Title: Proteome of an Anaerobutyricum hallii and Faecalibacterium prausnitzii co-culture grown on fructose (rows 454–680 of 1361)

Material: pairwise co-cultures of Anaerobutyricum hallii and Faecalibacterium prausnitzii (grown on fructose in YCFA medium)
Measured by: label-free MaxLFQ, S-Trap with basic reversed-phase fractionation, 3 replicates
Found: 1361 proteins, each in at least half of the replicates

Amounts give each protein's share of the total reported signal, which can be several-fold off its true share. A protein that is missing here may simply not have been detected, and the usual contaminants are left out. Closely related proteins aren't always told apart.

WP_082210810.1, trigger factor [0.028%]
WP_096239177.1, diaminopimelate dehydrogenase from Anaerobutyricum hallii [0.028%]
WP_005934838.1, LacI family transcriptional regulator [0.028%]
WP_147585142.1, aspartate kinase [0.027%]
WP_099357279.1, molecular chaperone DnaK [0.027%]
WP_005930117.1, Cof-type HAD-IIB family hydrolase [0.027%]
WP_096240487.1, NADPH-dependent glutamate synthase from Anaerobutyricum hallii [0.027%]
WP_035393994.1, adenylosuccinate lyase [0.027%]
WP_035393208.1, acetylornithine/succinylornithine family transaminase [0.027%]
WP_005933505.1, RICIN domain-containing protein [0.027%]
WP_005932709.1, hypothetical protein [0.027%]
WP_005935533.1, ribonuclease III [0.027%]
WP_035393563.1, sulfide/dihydroorotate dehydrogenase-like FAD/NAD-binding protein [0.027%]
WP_005935179.1, DUF896 domain-containing protein [0.027%]
WP_005934618.1, TIGR01440 family protein [0.026%]
WP_005932019.1, hypothetical protein [0.026%]
WP_096239081.1, phospho-sugar mutase from Anaerobutyricum hallii [0.026%]
WP_005931892.1, molybdate ABC transporter substrate-binding protein [0.026%]
WP_096239363.1, ATP-dependent Clp endopeptidase proteolytic subunit ClpP from Anaerobutyricum hallii [0.026%]
WP_005935015.1, cobalt chelatase [0.026%]
WP_005931764.1, bifunctional phosphopantothenoylcysteine decarboxylase/phosphopantothenate--cysteine ligase CoaBC [0.026%]
WP_035394822.1, InlB B-repeat-containing protein [0.026%]
WP_005933083.1, F0F1 ATP synthase subunit alpha [0.026%]
WP_005929155.1, YidC/Oxa1 family membrane protein insertase [0.026%]
WP_005932825.1, nicotinate phosphoribosyltransferase [0.025%]
WP_035394473.1, alpha-glucosidase [0.025%]
WP_005934944.1, carbohydrate ABC transporter permease [0.025%]
WP_097771883.1, CTP synthase [0.025%]
WP_005929195.1, TrkA family potassium uptake protein [0.025%]
WP_005934856.1, glycosyltransferase family 2 protein [0.025%]
WP_147585143.1, glutamate synthase large subunit [0.025%]
WP_035393587.1, molecular chaperone HtpG [0.025%]
WP_098924759.1, ABC transporter permease [0.024%]
WP_005934901.1, preprotein translocase subunit SecY [0.024%]
WP_035393789.1, PH domain-containing protein [0.024%]
WP_005932913.1, tRNA 4-thiouridine(8) synthase ThiI [0.024%]
WP_005932370.1, nitroreductase [0.024%]
WP_096241401.1, bifunctional diaminohydroxyphosphoribosylaminopyrimidine deaminase/5-amino-6-(5-phosphoribosylamino)uracil reductase RibD from Anaerobutyricum hallii [0.024%]
WP_005932961.1, carbohydrate ABC transporter substrate-binding protein [0.024%]
WP_005932760.1, 2Fe-2S iron-sulfur cluster binding domain-containing protein [0.024%]
WP_005930078.1, 16S rRNA (guanine(966)-N(2))-methyltransferase RsmD [0.024%]
WP_097771969.1, polyprenyl synthetase family protein [0.024%]
WP_005936485.1, glycosyltransferase family 2 protein [0.024%]
WP_005928761.1, hypothetical protein [0.024%]
WP_099357181.1, threonine synthase [0.024%]
WP_035395067.1, ATP-dependent chaperone ClpB [0.024%]
WP_005930495.1, galactokinase [0.023%]
WP_096239531.1, PTS mannose/fructose/sorbose transporter family subunit IID from Anaerobutyricum hallii [0.023%]
WP_005932740.1, pantetheine-phosphate adenylyltransferase [0.023%]
WP_096239890.1, electron transport complex subunit RsxC from Anaerobutyricum hallii [0.023%]
WP_035394990.1, U32 family peptidase [0.023%]
WP_005934709.1, 4-alpha-glucanotransferase [0.023%]
WP_005935899.1, cell division protein FtsK [0.023%]
WP_005929448.1, hypothetical protein [0.023%]
WP_005922676.1, hypothetical protein [0.023%]
WP_005932353.1, rod shape-determining protein [0.022%]
WP_099357346.1, GntR family transcriptional regulator [0.022%]
WP_005934477.1, 6-phosphofructokinase [0.022%]
WP_005934712.1, tRNA (guanosine(46)-N7)-methyltransferase TrmB [0.022%]
WP_005933079.1, F0F1 ATP synthase subunit beta [0.022%]
WP_005932926.1, DegV family protein [0.022%]
WP_005936462.1, Fe-S-containing hydro-lyase [0.022%]
WP_035394323.1, 4-alpha-glucanotransferase [0.022%]
WP_035393759.1, ATP-dependent zinc metalloprotease FtsH [0.022%]
WP_035394028.1, thioether cross-link-forming SCIFF peptide maturase [0.022%]
WP_005933461.1, RNA-binding S4 domain-containing protein [0.022%]
WP_035393217.1, HAD family phosphatase [0.022%]
WP_005935208.1, 23S rRNA (guanosine(2251)-2'-O)-methyltransferase RlmB [0.022%]
WP_005934858.1, ATP-dependent Clp protease ATP-binding subunit [0.022%]
WP_005934912.1, 50S ribosomal protein L29 [0.022%]
WP_035393258.1, putative manganese-dependent inorganic diphosphatase [0.022%]
WP_096239214.1, shikimate dehydrogenase from Anaerobutyricum hallii [0.022%]
WP_005931468.1, altronate dehydratase [0.022%]
WP_005936545.1, hypothetical protein [0.022%]
WP_021907833.1, 50S ribosomal protein L29 from Anaerobutyricum hallii [0.021%, found in 2 of 3]
WP_035394629.1, LysR family transcriptional regulator [0.021%]
WP_096241400.1, GTP cyclohydrolase II from Anaerobutyricum hallii [0.021%]
WP_005930069.1, 16S rRNA (cytosine(1402)-N(4))-methyltransferase RsmH [0.021%]
WP_005934879.1, aspartate--ammonia ligase [0.021%]
WP_035393589.1, bifunctional hydroxymethylpyrimidine kinase/phosphomethylpyrimidine kinase [0.021%]
WP_005934937.1, redox-sensing transcriptional repressor Rex [0.021%]
WP_035393272.1, flagellar protein FliT [0.021%]
WP_005935210.1, hypothetical protein [0.021%]
WP_005930497.1, UDP-glucose--hexose-1-phosphate uridylyltransferase [0.021%]
WP_005934826.1, NAD(P)/FAD-dependent oxidoreductase [0.021%]
WP_005929193.1, TrkA family potassium uptake protein [0.021%]
WP_005934385.1, YlbF family regulator [0.021%]
WP_005928834.1, sugar transporter [0.021%]
WP_005934470.1, MBL fold metallo-hydrolase [0.021%]
WP_035393566.1, DeoR/GlpR transcriptional regulator [0.021%]
WP_005934623.1, ABC transporter ATP-binding protein [0.02%]
WP_096239108.1, glutamine--fructose-6-phosphate transaminase (isomerizing) from Anaerobutyricum hallii [0.02%]
WP_005932394.1, hypothetical protein [0.02%]
WP_005929342.1, sigma-70 family RNA polymerase sigma factor [0.02%]
WP_005932969.1, agmatinase [0.02%]
WP_005928905.1, hypothetical protein [0.02%]
WP_005934693.1, DUF1015 domain-containing protein [0.02%]
WP_005934650.1, DJ-1/PfpI family protein [0.02%]
WP_005929018.1, galactose mutarotase [0.02%]
WP_005935149.1, FMN-binding protein [0.02%, found in 2 of 3]
WP_005934708.1, diguanylate cyclase [0.02%]
WP_005932916.1, preprotein translocase subunit SecA [0.02%]
WP_005932333.1, cell division protein ZapA [0.02%]
WP_005933702.1, transcription antitermination factor NusB [0.02%]
WP_005934518.1, uridine kinase [0.02%]
WP_096241298.1, hypothetical protein from Anaerobutyricum hallii [0.02%]
WP_050762818.1, amino acid ABC transporter ATP-binding protein [0.02%]
WP_035393175.1, 1-acyl-sn-glycerol-3-phosphate acyltransferase [0.02%]
WP_005930056.1, undecaprenyldiphospho-muramoylpentapeptide beta-N-acetylglucosaminyltransferase [0.02%]
WP_096240386.1, hypothetical protein from Anaerobutyricum hallii [0.02%]
WP_035394001.1, dUTP diphosphatase [0.02%]
WP_035393228.1, UDP-glucose 4-epimerase GalE [0.02%]
WP_096239610.1, transcription termination/antitermination protein NusA from Anaerobutyricum hallii [0.019%]
WP_005934625.1, sugar O-acetyltransferase [0.019%]
WP_005933531.1, hypothetical protein [0.019%]
WP_005933031.1, PTS sugar transporter subunit IIB [0.019%]
WP_096241138.1, F0F1 ATP synthase subunit beta from Anaerobutyricum hallii [0.019%]
WP_035395062.1, metal-dependent transcriptional regulator [0.019%]
WP_096241216.1, transketolase from Anaerobutyricum hallii [0.019%]
WP_005935188.1, ABC transporter ATP-binding protein [0.019%]
WP_005930273.1, ATP synthase F1 subunit delta [0.019%]
WP_021908331.1, F0F1 ATP synthase subunit beta from Anaerobutyricum hallii [0.019%]
WP_005935454.1, bifunctional metallophosphatase/5'-nucleotidase [0.019%]
WP_005932816.1, ABC transporter ATP-binding protein [0.019%]
WP_005934168.1, 1-deoxy-D-xylulose-5-phosphate synthase [0.019%]
WP_005932603.1, ribonuclease R [0.019%]
WP_005931440.1, gluconate 5-dehydrogenase [0.018%]
WP_005934209.1, 4-hydroxy-tetrahydrodipicolinate reductase [0.018%]
WP_005928475.1, aminotransferase class I/II-fold pyridoxal phosphate-dependent enzyme [0.018%]
WP_035394034.1, rRNA pseudouridine synthase [0.018%]
WP_005930062.1, UDP-N-acetylmuramoyl-tripeptide--D-alanyl-D-alanine ligase [0.018%]
WP_005932756.1, purine permease [0.018%]
WP_005930075.1, hypothetical protein [0.018%]
WP_005934719.1, RpiB/LacA/LacB family sugar-phosphate isomerase [0.018%]
WP_005932761.1, molybdopterin-dependent oxidoreductase [0.018%]
WP_096240912.1, threonine synthase from Anaerobutyricum hallii [0.018%]
WP_005934774.1, hypothetical protein [0.018%]
WP_035393512.1, C40 family peptidase [0.018%]
WP_005935200.1, folate family ECF transporter S component [0.018%]
WP_005933894.1, Mrp/NBP35 family ATP-binding protein [0.018%]
WP_005928840.1, sugar transporter [0.017%]
WP_005934239.1, sugar phosphate isomerase/epimerase [0.017%]
WP_005933440.1, MBL fold metallo-hydrolase [0.017%]
WP_050762771.1, hypothetical protein [0.017%]
WP_099045440.1, BREX system P-loop protein BrxC [0.017%]
WP_005935331.1, hypothetical protein [0.017%]
WP_005928470.1, FAD-dependent oxidoreductase [0.017%]
WP_096240864.1, hydratase from Anaerobutyricum hallii [0.017%]
WP_005936154.1, FAD-dependent thymidylate synthase [0.017%]
WP_096241377.1, glucose-1-phosphate adenylyltransferase subunit GlgD from Anaerobutyricum hallii [0.017%]
WP_005935242.1, O-acetylhomoserine aminocarboxypropyltransferase/cysteine synthase [0.017%]
WP_005936170.1, rod shape-determining protein [0.017%]
WP_035394851.1, antibiotic biosynthesis monooxygenase [0.017%]
WP_005932859.1, HAD hydrolase-like protein [0.017%]
WP_005929618.1, helix-turn-helix transcriptional regulator [0.017%]
WP_096239112.1, branched-chain amino acid aminotransferase from Anaerobutyricum hallii [0.017%]
WP_096240381.1, putative manganese-dependent inorganic diphosphatase from Anaerobutyricum hallii [0.017%]
WP_035394061.1, sulfurtransferase-like selenium metabolism protein YedF [0.017%]
WP_005932267.1, NAD-dependent protein deacylase [0.017%]
WP_035393223.1, L-serine ammonia-lyase, iron-sulfur-dependent, subunit alpha [0.017%]
WP_005933862.1, Na/Pi cotransporter family protein [0.016%]
WP_005932291.1, diaminopimelate epimerase [0.016%]
WP_035393327.1, 3-phosphoserine/phosphohydroxythreonine transaminase [0.016%]
WP_005934353.1, ribosome biogenesis GTPase YlqF [0.016%]
WP_005934261.1, endonuclease MutS2 [0.016%]
WP_021907073.1, NADH dehydrogenase from Anaerobutyricum hallii [0.016%]
WP_096239677.1, transporter substrate-binding domain-containing protein from Anaerobutyricum hallii [0.016%]
WP_005929599.1, DUF3048 domain-containing protein [0.016%]
WP_005928869.1, N-acetyl-gamma-glutamyl-phosphate reductase [0.016%]
WP_005935153.1, RnfABCDGE type electron transport complex subunit A [0.016%, found in 2 of 3]
WP_097773338.1, amino acid ABC transporter substrate-binding protein [0.016%]
WP_005928872.1, argininosuccinate lyase [0.016%]
WP_096241299.1, BMC domain-containing protein from Anaerobutyricum hallii [0.016%]
WP_005929188.1, HAD family hydrolase [0.016%]
WP_099357203.1, penicillin-binding protein [0.016%]
WP_096239258.1, 6-phosphofructokinase from Anaerobutyricum hallii [0.016%]
WP_005932642.1, esterase family protein [0.016%]
WP_005935655.1, patatin family protein [0.016%]
WP_005930048.1, UDP-N-acetylmuramoyl-L-alanyl-D-glutamate--2,6-diaminopimelate ligase [0.016%]
WP_099357356.1, hypothetical protein [0.016%]
WP_096239584.1, pyridoxal phosphate-dependent aminotransferase from Anaerobutyricum hallii [0.016%]
WP_005934762.1, type I restriction-modification system subunit M [0.016%]
WP_005935175.1, DegV family protein [0.016%]
WP_005934864.1, energy-coupling factor transporter ATPase [0.016%]
WP_035393747.1, 16S rRNA processing protein RimM [0.015%]
WP_005929274.1, dihydroorotate dehydrogenase electron transfer subunit [0.015%]
WP_005932696.1, methionyl-tRNA formyltransferase [0.015%]
WP_022170698.1, ribose-phosphate pyrophosphokinase from Anaerobutyricum hallii [0.015%]
WP_005934318.1, HPr(Ser) kinase/phosphatase [0.015%]
WP_096241574.1, glycine--tRNA ligase from Anaerobutyricum hallii [0.015%]
WP_005935071.1, Bro-N domain-containing protein [0.015%]
WP_005934692.1, DEAD/DEAH box helicase [0.015%]
WP_005935543.1, type I DNA topoisomerase [0.015%]
WP_005934883.1, 30S ribosomal protein S12 methylthiotransferase RimO [0.015%]
WP_005933947.1 [0.015%]
WP_035394831.1, Ig domain-containing protein [0.015%]
WP_005935419.1, hypothetical protein [0.015%]
WP_005928891.1, Metal-dependent protein hydrolase [0.015%]
WP_005932729.1, pyrroline-5-carboxylate reductase [0.015%]
WP_005932873.1, YihA family ribosome biogenesis GTP-binding protein [0.015%]
WP_035393437.1, cadmium ABC transporter ATPase [0.015%]
WP_096240996.1, glutamine-hydrolyzing GMP synthase from Anaerobutyricum hallii [0.015%]
WP_005931163.1, tRNA (adenosine(37)-N6)-threonylcarbamoyltransferase complex transferase subunit TsaD [0.015%]
WP_005936465.1, fumarate hydratase [0.015%]
WP_005930233.1, membrane dipeptidase [0.015%]
WP_005934648.1, fumarylacetoacetate hydrolase family protein [0.015%]
WP_005932164.1, Ig domain-containing protein [0.015%]
WP_005929006.1, ferrous iron transport protein B [0.014%]
WP_005931300.1, zinc dependent phospholipase C family protein [0.014%]
WP_035394114.1, QueT transporter family protein [0.014%]
WP_005934516.1, C39 family peptidase [0.014%]
WP_005932317.1, GNAT family N-acetyltransferase [0.014%]
WP_005932247.1, ABC transporter permease [0.014%]
WP_005935028.1, ABC transporter ATP-binding protein [0.014%]
WP_005932148.1, peptidase domain-containing ABC transporter [0.014%]
WP_005928402.1, peptide chain release factor 3 [0.014%]
WP_005934863.1, energy-coupling factor transporter ATPase [0.014%]
WP_096239708.1, O-acetylhomoserine aminocarboxypropyltransferase/cysteine synthase from Anaerobutyricum hallii [0.014%]
WP_035394621.1, molecular chaperone DnaJ [0.014%]
WP_005930096.1, hypothetical protein [0.014%]
WP_099357185.1, noncanonical pyrimidine nucleotidase, YjjG family [0.014%]
WP_005932883.1, signal recognition particle-docking protein FtsY [0.014%]
WP_005934514.1, nucleoside hydrolase [0.014%]
WP_005934865.1, SAM-dependent methyltransferase [0.014%]
WP_005934426.1, carbohydrate ABC transporter permease [0.014%]
WP_035394994.1, hypothetical protein [0.014%]
WP_096240718.1, carboxyl transferase from Anaerobutyricum hallii [0.014%]